Polypeptide N-acetylgalactosaminyltransferase 5 (Galnt5), Mus musculus

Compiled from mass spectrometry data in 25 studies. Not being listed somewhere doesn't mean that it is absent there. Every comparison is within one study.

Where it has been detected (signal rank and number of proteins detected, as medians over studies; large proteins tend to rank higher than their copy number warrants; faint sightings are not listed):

* sublingual gland  no. 810 of 3900 (1 study)
* cortical GFP-negative cells  no. 930 of 3900 (2 studies, 230 to 1600)
* blood plasma  no. 740 of 2400 (1 study)
* intestinal epithelial cells  no. 1400 of 7300 (1 study)
* colon epithelium (Mus musculus with Citrobacter rodentium)  no. 1300 of 6300 (1 study)
* colon epithelial cells  no. 1600 of 5800 (4 studies, 820 to 2100)
* proximal colon  no. 2000 of 5900 (1 study)
* Paneth cells (Mus musculus with Salmonella enterica)  no. 2200 of 4600 (1 study)
* Paneth cells  no. 2200 of 4600 (1 study)
* large intestine  no. 2800 of 7300 (1 study)
* Th17 cells  no. 2600 of 6000 (1 study)
* distal colon  no. 2800 of 6000 (1 study)
* small intestine epithelium  no. 2600 of 4900 (1 study)
* colon  no. 3700 of 8800 (3 studies, 3200 to 4400)
* small intestine  no. 3600 of 6900 (1 study)
* ileum  no. 3600 of 6100 (1 study)
* dorsal root ganglion  no. 4600 of 7900 (3 studies, 2300 to 5100)
* intestine  no. 4900 of 8000 (1 study)

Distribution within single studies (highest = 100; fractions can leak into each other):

* large intestine 100, small intestine 40, stomach 35

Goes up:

* EpCAM+ colonic epithelial cells sorted from distal colon of C57BL/6 mice; wild-type C. rodentium-attached cells (6 dpi) vs uninfected: 1.4x (n=3)
* EpCAM+ colonic epithelial cells sorted from distal colon of C57BL/6 mice; CRM12 C. rodentium-attached cells (6 dpi) vs uninfected: 1.4x (n=3)

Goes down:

* isolated colonic epithelial cells of mice; epithelial Dhps deletion vs floxed control, both infected with Citrobacter rodentium: 6.9x (n=3)
* distal colon of mice; treated vs untreated: 1.6x (n=8)

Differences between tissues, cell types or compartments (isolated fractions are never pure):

* Mus musculus; GFP-positive interneurons vs GFP-negative cells, both sham: quantified only in GFP- sham (n=6)
* Mus musculus; distal vs proximal colon epithelium: quantified only in proximal colon (n=4)

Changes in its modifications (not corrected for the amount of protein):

* S245 O-GalNAc glycosylation (Q8C102): submandibular gland of six-month-old female mice; Galnt3 knockout vs wild type: 64x higher (n=2)